Glycosyltransferase (VIT_06s0004g06390), Vitis vinifera

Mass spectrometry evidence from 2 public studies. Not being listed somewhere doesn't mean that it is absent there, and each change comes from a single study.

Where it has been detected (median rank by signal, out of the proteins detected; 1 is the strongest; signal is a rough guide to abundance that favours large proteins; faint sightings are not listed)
  young leaf [no. 960 of 2400 (1 study)]
  young leaf (Vitis vinifera with Grapevine red blotch virus) [no. 980 of 2400 (1 study)]
  leaf [no. 1100 of 2900 (1 study)]
  leaf (Vitis vinifera with Grapevine red blotch virus) [no. 1200 of 3000 (1 study)]
  berry mesocarp [no. 950 of 1400 (1 study)]
  leaf petiole (Vitis vinifera with Grapevine red blotch virus) [no. 1800 of 4000 (1 study)]
  leaf petiole [no. 2000 of 3900 (1 study)]

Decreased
  berry mesocarp of Niagara Rosada grapevine; veraison vs pre-veraison: 2.5-fold (n=3)
  berry mesocarp of Niagara Rosada grapevine; post-veraison vs pre-veraison: 7.4-fold (n=3)
  berry mesocarp of Niagara Rosada grapevine; post-veraison vs veraison: 2.8-fold (n=3)